# Tsen54 (tRNA-splicing endonuclease subunit Sen54), Mus musculus

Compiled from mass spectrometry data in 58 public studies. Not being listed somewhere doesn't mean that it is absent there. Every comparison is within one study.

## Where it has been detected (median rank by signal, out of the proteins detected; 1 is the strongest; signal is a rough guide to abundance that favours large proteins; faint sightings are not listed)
  activated CD4+ T cells — no. 2000 of 4600 (2 studies, 1800 to 2100)
  E0771 cells — no. 3000 of 6000 (1 study)
  B16-F10 cells — no. 3400 of 7400 (1 study)
  ML-1 cells — no. 3400 of 7000 (1 study)
  embryonic stem cells — no. 3300 of 6000 (10 studies, middle half 2900 to 4100)
  naive CD4+ T cells — no. 2800 of 4500 (1 study)
  RAW264.7 cells — no. 3400 of 6200 (1 study)
  immortalized bone marrow-derived macrophages — no. 3400 of 6300 (1 study)
  spermatocytes — no. 3600 of 7000 (1 study)
  neuroblastoma tumor — no. 4100 of 8200 (2 studies, 2700 to 5400)
  B cells — no. 3800 of 7200 (2 studies, 3000 to 4700)
  Hepa 1-6 cells — no. 3700 of 6100 (2 studies, 2200 to 5200)
  cardiac outflow tract — no. 3700 of 6200 (1 study)
  retinal progenitor cells — no. 3300 of 4700 (1 study)
  IMG microglial cells — no. 4300 of 8100 (1 study)
  activated B cells — no. 4300 of 7800 (2 studies, 4000 to 4600)
  BMA3.1A7 cells — no. 3700 of 5500 (1 study)
  gastruloids — no. 3700 of 5500 (1 study)
  spermatogonia — no. 4300 of 7300 (1 study)
  blood progenitor cells — no. 4600 of 8300 (1 study)
  J774A.1 cells — no. 3900 of 5900 (1 study)
  thymus — no. 4500 of 8000 (1 study)
  cytotoxic T cells — no. 4100 of 6600 (1 study)
  embryonic fibroblasts — no. 4500 of 7700 (3 studies, 4500 to 5200)
  pluripotent stem cells — no. 4300 of 7000 (1 study)
  microglia — no. 4700 of 8300 (2 studies, 4600 to 4800)
  Th2 cells — no. 4600 of 7200 (1 study)
  kidney — no. 4400 of 6800 (1 study)
  CD8+ T cells — no. 4600 of 7100 (5 studies, 4300 to 4700)
  BV-2 cells — no. 4600 of 7100 (2 studies, 3800 to 5500)
  CD4+ T cells — no. 4700 of 7400 (2 studies, 4700 to 4800)
  T cells — no. 4900 of 7400 (1 study)
  ovary — no. 5100 of 7900 (1 study)
  liver — no. 5100 of 7500 (2 studies, 4800 to 5300)
  podocytes — no. 5100 of 7400 (1 study)
  somites — no. 5200 of 7500 (1 study)
  glomeruli — no. 6000 of 9700 (1 study)
  hepatoma cells — no. 5900 of 8600 (1 study)

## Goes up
  activated vs naive [primary B cells from mouse lymph nodes]: 1.7-fold (n=3)
  cycloheximide (9 h) vs untreated (9 h) [cultured early preimplantation embryos of mice]: 3-fold (n=2)

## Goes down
  Myc knockout vs control [splenic follicular B cells from mice, sorted and activated in culture with anti-IgM and IL-4 for 24 h]: 1.7-fold (n=3)
  serum/LIF steady state vs 2iL ground state [mouse E14Tg2a embryonic stem cells]: 1.9-fold (n=3)
  2iL to serum/LIF for 3 days vs 2iL [mouse E14Tg2a embryonic stem cells]: 1.6-fold (n=3)
  4 weeks vs 1 week of age [kidney of C57BL/6J mice]: 1.8-fold (n=10)
  IgE and IL-4 vs untreated [cultured primary mouse mast cells]: 1.6-fold (n=4)
  IgE and IL-33 vs untreated [cultured primary mouse mast cells]: 1.7-fold (n=4)
  IL-4 and IL-33 vs untreated [cultured primary mouse mast cells]: 1.8-fold (n=4)
  IgE, IL-4 and IL-33 vs untreated [cultured primary mouse mast cells]: 2.1-fold (n=4)
  early diplotene vs late pachytene spermatocytes [sorted male germ cells from mouse testis]: 1.9-fold (n=3)
  HDAC1 knockout vs wild type, under classical Th2 polarisation [in vitro polarised CD4+ T cells from spleen and lymph nodes of mice]: 1.4-fold (n=4)

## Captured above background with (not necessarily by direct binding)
  5' triphosphate ssRNA vs 5' hydroxyl ssRNA [nucleic acid affinity pull-downs from lysates of mouse RAW 264.7 macrophages]: quantified only in ssRNA-PPP (n=4)
  5' triphosphate dsRNA vs 5' hydroxyl dsRNA [nucleic acid affinity pull-downs from lysates of mouse RAW 264.7 macrophages]: quantified only in dsRNA-PPP (n=4)

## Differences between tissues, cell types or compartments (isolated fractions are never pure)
  nucleus vs cytosol [mouse neural stem cells]: quantified only in cytosol (n=4)